Proteome of cultured human brain endothelial cells (1 to 314 of 8503)

Endothelial cells from human brain microvasculature were grown in culture and lysed whole for label-free proteomics. They are the untreated arm of a survey comparing endothelial cells from several organs, each with and without interferon-gamma, a cytokine that drives inflammatory and antigen-presentation programmes.

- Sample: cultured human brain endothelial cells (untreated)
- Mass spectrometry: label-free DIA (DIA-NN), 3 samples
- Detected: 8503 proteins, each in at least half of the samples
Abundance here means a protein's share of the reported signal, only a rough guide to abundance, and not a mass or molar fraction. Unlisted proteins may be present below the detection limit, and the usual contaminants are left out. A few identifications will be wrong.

H2BC12/H2BC12L/H2BC5/… (Histone H2B type 1-K): 36000 ppm; ACTB/ACTG1 (Actin, cytoplasmic 1): 32000 ppm; H2AX/H2AC21 (Histone H2AX): 29000 ppm; VIM (Vimentin): 22000 ppm; GAPDH (Glyceraldehyde-3-phosphate dehydrogenase): 20000 ppm; ACTG1 (Actin, cytoplasmic 2): 12000 ppm; ANXA2 (Annexin A2): 9500 ppm; LGALS1 (Galectin-1): 9400 ppm; PPIAL4H/PPIA (Peptidyl-prolyl cis-trans isomerase A-like 4H): 9000 ppm; H4C1 (Histone H4): 8000 ppm; H3-7 (Histone H3-7): 7200 ppm.
TUBB8B/TUBB4A/TUBB/… (Tubulin beta 8B): 7200 ppm; H2AC4/H2AC20/H2AC18/… (Histone H2A type 1-B/E): 6600 ppm; MIF (Macrophage migration inhibitory factor): 6300 ppm; PFN1 (Profilin-1): 5800 ppm; TUBA4A/TUBA1C/TUBA8 (Tubulin alpha-4A chain): 5300 ppm; AHNAK (Neuroblast differentiation-associated protein AHNAK): 5100 ppm; TUBA1C (Tubulin alpha-1C chain): 4900 ppm; ENO1 (Alpha-enolase): 4900 ppm; TGM2 (Protein-glutamine gamma-glutamyltransferase 2): 4700 ppm; H3C1/H3-3A/H3-4/… (Histone H3.1): 4300 ppm; PKM (Pyruvate kinase PKM): 4300 ppm.
PPIA (Peptidyl-prolyl cis-trans isomerase A): 4000 ppm; HSPB1 (Heat shock protein beta-1): 3900 ppm; LDHA (L-lactate dehydrogenase A chain): 3700 ppm; TUBB (Tubulin beta chain): 3600 ppm; S100A6 (Protein S100-A6): 3600 ppm; H1-5 (Histone H1.5): 3300 ppm; RPS27A (Ubiquitin-ribosomal protein eS31 fusion protein): 3300 ppm; CFL1 (Cofilin-1): 3200 ppm; YWHAZ (14-3-3 protein zeta/delta): 3000 ppm; HSPA8 (Heat shock cognate 71 kDa protein): 2900 ppm; ANXA5 (Annexin A5): 2800 ppm.
RPL27A (Large ribosomal subunit protein uL15): 2800 ppm; ALDOA (Fructose-bisphosphate aldolase A): 2700 ppm; RPL6 (Large ribosomal subunit protein eL6): 2600 ppm; LMNA (Prelamin-A/C): 2600 ppm; HSP90B1 (Endoplasmin): 2600 ppm; PRDX1 (Peroxiredoxin-1): 2500 ppm; TMSB4X (Thymosin beta-4): 2400 ppm; PTMA (Prothymosin alpha): 2400 ppm; RPL4 (Large ribosomal subunit protein uL4): 2400 ppm; EEF1A1/EEF1A1P5 (Elongation factor 1-alpha 1): 2400 ppm; TPI1 (Triosephosphate isomerase): 2300 ppm.
TUBAL3/TUBA4A/TUBA1C/… (Tubulin alpha chain-like 3): 2300 ppm; RPS18 (Small ribosomal subunit protein uS13): 2300 ppm; HSPA5 (Endoplasmic reticulum chaperone BiP): 2300 ppm; PSAP (Prosaposin): 2300 ppm; S100A10 (Protein S100-A10): 2200 ppm; HSPE1 (10 kDa heat shock protein, mitochondrial): 2200 ppm; TAGLN2 (Transgelin-2): 2100 ppm; RPL23A (Large ribosomal subunit protein uL23): 2100 ppm; H1-4/H1-3/H1-2 (Histone H1.4): 2100 ppm; TXNDC5 (Thioredoxin domain-containing protein 5): 2100 ppm; VWF (von Willebrand factor): 2100 ppm.
EEF2 (Elongation factor 2): 2000 ppm; RPS3A (Small ribosomal subunit protein eS1): 2000 ppm; FKBP1A (Peptidyl-prolyl cis-trans isomerase FKBP1A): 2000 ppm; HNRNPA2B1 (Heterogeneous nuclear ribonucleoproteins A2/B1): 2000 ppm; PGK1 (Phosphoglycerate kinase 1): 1900 ppm; MYH9 (Myosin-9): 1900 ppm; CTSB (Cathepsin B): 1900 ppm; MYL6 (Myosin light polypeptide 6): 1900 ppm; PDIA3 (Protein disulfide-isomerase A3): 1800 ppm; LDHB (L-lactate dehydrogenase B chain): 1800 ppm; P4HB (Protein disulfide-isomerase): 1800 ppm.
HNRNPK (Heterogeneous nuclear ribonucleoprotein K): 1800 ppm; LAMP2 (Lysosome-associated membrane glycoprotein 2): 1700 ppm; RPS6 (Small ribosomal subunit protein eS6): 1700 ppm; RPS9 (Small ribosomal subunit protein uS4): 1700 ppm; LAMP1 (Lysosome-associated membrane glycoprotein 1): 1700 ppm; HSP90AB1 (Heat shock protein HSP 90-beta): 1700 ppm; RPS13 (Small ribosomal subunit protein uS15): 1700 ppm; PRDX6 (Peroxiredoxin-6): 1700 ppm; RAN (GTP-binding nuclear protein Ran): 1700 ppm; CLIC1 (Chloride intracellular channel protein 1): 1600 ppm; THBS1 (Thrombospondin-1): 1600 ppm.
RTN4 (Reticulon-4): 1600 ppm; NPM1 (Nucleophosmin): 1600 ppm; ATP5F1A (ATP synthase F(1) complex subunit alpha, mitochondrial): 1600 ppm; MSN (Moesin): 1600 ppm; RPL18 (Large ribosomal subunit protein eL18): 1600 ppm; VAT1 (Synaptic vesicle membrane protein VAT-1 homolog): 1600 ppm; CALR (Calreticulin): 1500 ppm; RPL12 (Large ribosomal subunit protein uL11): 1500 ppm; PGAM2/PGAM1 (Phosphoglycerate mutase 2): 1500 ppm; GSTO1 (Glutathione S-transferase omega-1): 1500 ppm; RPS8 (Small ribosomal subunit protein eS8): 1500 ppm.
RPS25 (Small ribosomal subunit protein eS25): 1500 ppm; SRSF3 (Serine/arginine-rich splicing factor 3): 1500 ppm; PTGES3 (Prostaglandin E synthase 3): 1500 ppm; TPP1 (Tripeptidyl-peptidase 1): 1400 ppm; CCT8 (T-complex protein 1 subunit theta): 1400 ppm; MYL12B/MYL12A (Myosin regulatory light chain 12B): 1400 ppm; VCP (Transitional endoplasmic reticulum ATPase): 1400 ppm; HSPD1 (60 kDa heat shock protein, mitochondrial): 1400 ppm; FABP5 (Fatty acid-binding protein 5): 1300 ppm; RHOC/RHOA (Rho-related GTP-binding protein RhoC): 1300 ppm; FN1 (Fibronectin): 1300 ppm.
WDR1 (WD repeat-containing protein 1): 1300 ppm; TKT (Transketolase): 1300 ppm; RPS4Y1/RPS4X/RPS4Y2 (Small ribosomal subunit protein eS4, Y isoform 1): 1300 ppm; RPL26/RPL26L1 (Large ribosomal subunit protein uL24): 1300 ppm; RPL36 (Large ribosomal subunit protein eL36): 1300 ppm; ATP5F1B (ATP synthase F(1) complex subunit beta, mitochondrial): 1300 ppm; NCL (Nucleolin): 1200 ppm; RPSA (Small ribosomal subunit protein uS2): 1200 ppm; RPL13 (Large ribosomal subunit protein eL13): 1200 ppm; CS (Citrate synthase, mitochondrial): 1200 ppm; PPIB (Peptidyl-prolyl cis-trans isomerase B): 1200 ppm.
HNRNPU (Heterogeneous nuclear ribonucleoprotein U): 1200 ppm; FLNA (Filamin-A): 1200 ppm; MYL9 (Myosin regulatory light polypeptide 9): 1200 ppm; RPS14 (Small ribosomal subunit protein uS11): 1200 ppm; RPS3 (Small ribosomal subunit protein uS3): 1200 ppm; FLNB (Filamin-B): 1200 ppm; HNRNPC (Heterogeneous nuclear ribonucleoproteins C1/C2): 1200 ppm; RPL19 (Large ribosomal subunit protein eL19): 1200 ppm; GSTP1 (Glutathione S-transferase P): 1200 ppm; RPL27 (Large ribosomal subunit protein eL27): 1100 ppm; TMSB10 (Thymosin beta-10): 1100 ppm.
RPLP2 (Large ribosomal subunit protein P2): 1100 ppm; RPL10A (Large ribosomal subunit protein uL1): 1100 ppm; RPL34 (Large ribosomal subunit protein eL34): 1100 ppm; HNRNPM (Heterogeneous nuclear ribonucleoprotein M): 1100 ppm; RPS16 (Small ribosomal subunit protein uS9): 1100 ppm; UCHL1 (Ubiquitin carboxyl-terminal hydrolase isozyme L1): 1100 ppm; EEF1G (Elongation factor 1-gamma): 1100 ppm; HNRNPD (Heterogeneous nuclear ribonucleoprotein D0): 1100 ppm; TUBB6 (Tubulin beta-6 chain): 1100 ppm; MVP (Major vault protein): 1100 ppm; MDH2 (Malate dehydrogenase, mitochondrial): 1100 ppm.
RPS5 (Small ribosomal subunit protein uS7): 1000 ppm; EEF1D (Elongation factor 1-delta): 1000 ppm; CANX (Calnexin): 1000 ppm; RPL10 (Large ribosomal subunit protein uL16): 1000 ppm; EIF5A/EIF5A2 (Eukaryotic translation initiation factor 5A-1): 1000 ppm; SLC25A5 (ADP/ATP translocase 2): 1000 ppm; RPL23 (Large ribosomal subunit protein uL14): 1000 ppm; ARHGDIA (Rho GDP-dissociation inhibitor 1): 1000 ppm; PGAM1 (Phosphoglycerate mutase 1): 1000 ppm; RPS2 (Small ribosomal subunit protein uS5): 1000 ppm; CTSD (Cathepsin D): 1000 ppm.
SET (Protein SET): 1000 ppm; RPL7 (Large ribosomal subunit protein uL30): 990 ppm; TALDO1 (Transaldolase): 980 ppm; FAU (Ubiquitin-like FUBI-ribosomal protein eS30 fusion protein): 970 ppm; HNRNPA1/HNRNPA1L2 (Heterogeneous nuclear ribonucleoprotein A1): 970 ppm; ANXA1 (Annexin A1): 960 ppm; CAP1 (Adenylyl cyclase-associated protein 1): 960 ppm; TPM3 (Tropomyosin alpha-3 chain): 960 ppm; SERPINE1 (Plasminogen activator inhibitor 1): 950 ppm; PGD (6-phosphogluconate dehydrogenase, decarboxylating): 950 ppm; RPL22 (Large ribosomal subunit protein eL22): 950 ppm.
RPLP0 (Large ribosomal subunit protein uL10): 950 ppm; RPS20 (Small ribosomal subunit protein uS10): 950 ppm; RPS15A (Small ribosomal subunit protein uS8): 950 ppm; RPL24 (Large ribosomal subunit protein eL24): 940 ppm; RPL8 (Large ribosomal subunit protein uL2): 940 ppm; PCBP1 (Poly(rC)-binding protein 1): 930 ppm; RPS10 (Small ribosomal subunit protein eS10): 900 ppm; ABR (Active breakpoint cluster region-related protein): 900 ppm; CAVIN2 (Caveolae-associated protein 2): 900 ppm; ITGB1 (Integrin beta-1): 890 ppm; HMGA1 (High mobility group protein HMG-I/HMG-Y): 890 ppm.
RPL7A (Large ribosomal subunit protein eL8): 890 ppm; VDAC1 (Non-selective voltage-gated ion channel VDAC1): 890 ppm; ACTN1 (Alpha-actinin-1): 880 ppm; XRCC5 (X-ray repair cross-complementing protein 5): 870 ppm; ILF3 (Interleukin enhancer-binding factor 3): 870 ppm; RPL17 (Large ribosomal subunit protein uL22): 870 ppm; EEF1B2 (Elongation factor 1-beta): 860 ppm; PDIA6 (Protein disulfide-isomerase A6): 860 ppm; ITGA5 (Integrin alpha-5): 860 ppm; TRIM28 (Transcription intermediary factor 1-beta): 860 ppm; RPL35A (Large ribosomal subunit protein eL33): 860 ppm.
TPM4 (Tropomyosin alpha-4 chain): 850 ppm; PRCP (Lysosomal Pro-X carboxypeptidase): 850 ppm; RPL21 (Large ribosomal subunit protein eL21): 850 ppm; FSCN1 (Fascin): 840 ppm; SLC25A3 (Solute carrier family 25 member 3): 840 ppm; PDIA4 (Protein disulfide-isomerase A4): 840 ppm; SERPINH1 (Serpin H1): 840 ppm; CD59 (CD59 glycoprotein): 840 ppm; RPL29 (Large ribosomal subunit protein eL29): 840 ppm; RPS4X (Small ribosomal subunit protein eS4, X isoform): 830 ppm; RPS19 (Small ribosomal subunit protein eS19): 830 ppm.
CKAP4 (Cytoskeleton-associated protein 4): 830 ppm; NQO1 (NAD(P)H dehydrogenase [quinone] 1): 830 ppm; HSP90AA1 (Heat shock protein HSP 90-alpha): 820 ppm; RPL35 (Large ribosomal subunit protein uL29): 820 ppm; ACTR3 (Actin-related protein 3): 810 ppm; GPI (Glucose-6-phosphate isomerase): 810 ppm; ANXA6 (Annexin A6): 800 ppm; PLS3 (Plastin-3): 800 ppm; UBE2I (SUMO-conjugating enzyme UBC9): 790 ppm; NAMPT (Nicotinamide phosphoribosyltransferase): 790 ppm; CLTC (Clathrin heavy chain 1): 790 ppm.
RPL31 (Large ribosomal subunit protein eL31): 790 ppm; RPLP1 (Large ribosomal subunit protein P1): 780 ppm; MCAM (Cell surface glycoprotein MUC18): 780 ppm; RPS12 (Small ribosomal subunit protein eS12): 780 ppm; RPL9 (Large ribosomal subunit protein uL6): 780 ppm; HMGB1 (High mobility group protein B1): 770 ppm; MMRN1 (Multimerin-1): 770 ppm; ACTR2 (Actin-related protein 2): 760 ppm; RAC3/RAC1 (Ras-related C3 botulinum toxin substrate 3): 750 ppm; ARPC4 (Actin-related protein 2/3 complex subunit 4): 750 ppm; RACK1 (Small ribosomal subunit protein RACK1): 750 ppm.
RPL14 (Large ribosomal subunit protein eL14): 750 ppm; STMN1 (Stathmin): 740 ppm; HSPG2 (Basement membrane-specific heparan sulfate proteoglycan core protein): 740 ppm; SRI (Sorcin): 740 ppm; RPL32 (Large ribosomal subunit protein eL32): 730 ppm; HNRNPH1 (Heterogeneous nuclear ribonucleoprotein H): 730 ppm; RPL13A (Large ribosomal subunit protein uL13): 710 ppm; S100A11 (Protein S100-A11): 700 ppm; ANPEP (Aminopeptidase N): 700 ppm; RPL39/RPL39P5 (Large ribosomal subunit protein eL39): 700 ppm; RAP1A (Ras-related protein Rap-1A): 700 ppm.
SOD1 (Superoxide dismutase [Cu-Zn]): 700 ppm; SH3BGRL3 (SH3 domain-binding glutamic acid-rich-like protein 3): 690 ppm; GANAB (Neutral alpha-glucosidase AB): 690 ppm; RPS26 (Small ribosomal subunit protein eS26): 690 ppm; SLC25A6 (ADP/ATP translocase 3): 690 ppm; TLN1 (Talin-1): 690 ppm; UBA1 (Ubiquitin-like modifier-activating enzyme 1): 680 ppm; PARK7 (Parkinson disease protein 7): 670 ppm; PTMS (Parathymosin): 670 ppm; YWHAE (14-3-3 protein epsilon): 670 ppm; HSPA9 (Stress-70 protein, mitochondrial): 670 ppm.
ZYX (Zyxin): 670 ppm; RCN1 (Reticulocalbin-1): 670 ppm; CALM1/CALM2/CALM3 (Calmodulin-1): 670 ppm; PDLIM1 (PDZ and LIM domain protein 1): 660 ppm; CAVIN1 (Caveolae-associated protein 1): 660 ppm; RPL3 (Large ribosomal subunit protein uL3): 660 ppm; MT-CO2 (Cytochrome c oxidase subunit 2): 660 ppm; CDC37 (Hsp90 co-chaperone Cdc37): 660 ppm; ACTN4 (Alpha-actinin-4): 660 ppm; RPS21 (Small ribosomal subunit protein eS21): 660 ppm; XPNPEP3 (Xaa-Pro aminopeptidase 3): 660 ppm.
PRDX5 (Peroxiredoxin-5, mitochondrial): 650 ppm; RPS17 (Small ribosomal subunit protein eS17): 650 ppm; PHB1 (Prohibitin 1): 650 ppm; RNH1 (Ribonuclease inhibitor): 650 ppm; PAFAH1B2 (Platelet-activating factor acetylhydrolase IB subunit alpha2): 640 ppm; PLEC (Plectin): 640 ppm; RPS28 (Small ribosomal subunit protein eS28): 640 ppm; CCT3 (T-complex protein 1 subunit gamma): 640 ppm; CD9 (CD9 antigen): 640 ppm; PCBP3/PCBP1/PCBP2 (Poly(rC)-binding protein 3): 640 ppm; RPL38 (Large ribosomal subunit protein eL38): 640 ppm.
HNRNPA3 (Heterogeneous nuclear ribonucleoprotein A3): 640 ppm; RPL11 (Large ribosomal subunit protein uL5): 640 ppm; CD63 (CD63 antigen): 630 ppm; EHD2 (EH domain-containing protein 2): 620 ppm; STIP1 (Stress-induced-phosphoprotein 1): 620 ppm; GDI2 (Rab GDP dissociation inhibitor beta): 620 ppm; PSMA1 (Proteasome subunit alpha type-1): 610 ppm; ARPC3 (Actin-related protein 2/3 complex subunit 3): 610 ppm; CAV1 (Caveolin-1): 600 ppm; PRDX2 (Peroxiredoxin-2): 600 ppm; ANP32A (Acidic leucine-rich nuclear phosphoprotein 32 family member A): 600 ppm.
HSPA6 (Heat shock 70 kDa protein 6): 600 ppm; RPS27/RPS27L (Small ribosomal subunit protein eS27): 600 ppm; ICAM2 (Intercellular adhesion molecule 2): 600 ppm; PRKCSH (Glucosidase 2 subunit beta): 600 ppm; ATP5ME (ATP synthase F(0) complex subunit e, mitochondrial): 590 ppm; PNP (Purine nucleoside phosphorylase): 590 ppm; EIF4A1 (Eukaryotic initiation factor 4A-I): 590 ppm; DDOST (Dolichyl-diphosphooligosaccharide--protein glycosyltransferase 48 kDa subunit): 580 ppm; HINT1 (Adenosine 5'-monophosphoramidase HINT1): 580 ppm; RPS7 (Small ribosomal subunit protein eS7): 570 ppm; MDH1 (Malate dehydrogenase, cytoplasmic): 570 ppm.
ARHGDIB (Rho GDP-dissociation inhibitor 2): 570 ppm; PHB2 (Prohibitin-2): 570 ppm; COX4I1 (Cytochrome c oxidase subunit 4 isoform 1, mitochondrial): 570 ppm; SRSF1 (Serine/arginine-rich splicing factor 1): 560 ppm; SFPQ (Splicing factor, proline- and glutamine-rich): 560 ppm; NES (Nestin): 560 ppm; CALU (Calumenin): 560 ppm; H2BC20P/H2BC19P (Putative histone H2B type 2-C): 560 ppm; SRA1 (Steroid receptor RNA activator 1): 560 ppm; NUTF2 (Nuclear transport factor 2): 550 ppm; RAB7A (Ras-related protein Rab-7a): 550 ppm.
CTSC (Dipeptidyl peptidase 1): 550 ppm; MACROH2A1 (Core histone macro-H2A.1): 540 ppm; RPL28 (Large ribosomal subunit protein eL28): 540 ppm; PPA1 (Inorganic pyrophosphatase): 540 ppm; PSMC1 (26S proteasome regulatory subunit 4): 540 ppm; XRCC6 (X-ray repair cross-complementing protein 6): 540 ppm; PSMA7 (Proteasome subunit alpha type-7): 540 ppm; ILVBL (2-hydroxyacyl-CoA lyase 2): 530 ppm; ERP29 (Endoplasmic reticulum resident protein 29): 530 ppm; KRT7 (Keratin, type II cytoskeletal 7): 530 ppm; H2AZ1/H2AZ2 (Histone H2A.Z): 530 ppm.
PTBP1 (Polypyrimidine tract-binding protein 1): 530 ppm; ALG2 (Alpha-1,3/1,6-mannosyltransferase ALG2): 520 ppm; SNRPE (Small nuclear ribonucleoprotein E): 520 ppm; ATP5MG (ATP synthase F(0) complex subunit g, mitochondrial): 520 ppm; CCT5 (T-complex protein 1 subunit epsilon): 520 ppm; PROCR (Endothelial protein C receptor): 510 ppm; NANS (N-acetylneuraminate-9-phosphate synthase): 510 ppm; UBE2V1 (Ubiquitin-conjugating enzyme E2 variant 1): 510 ppm; RPL15 (Large ribosomal subunit protein eL15): 510 ppm; LASP1 (LIM and SH3 domain protein 1): 510 ppm; LRRC59 (Leucine-rich repeat-containing protein 59): 510 ppm.
GNAI2 (Guanine nucleotide-binding protein G(i) subunit alpha-2): 510 ppm; RPL5 (Large ribosomal subunit protein uL18): 500 ppm; SND1 (Staphylococcal nuclease domain-containing protein 1): 500 ppm; TUBA3E (Tubulin alpha-3E chain): 500 ppm; MAP4 (Microtubule-associated protein 4): 500 ppm; NME2P1/NME2 (Putative nucleoside diphosphate kinase): 500 ppm.

The top of the list is dominated by histones, actin, vimentin and tubulins, the usual most abundant proteins of dividing cultured cells. Once removed from the brain, endothelial cells lose much of their barrier phenotype, so blood-brain barrier features may be weaker than in the tissue.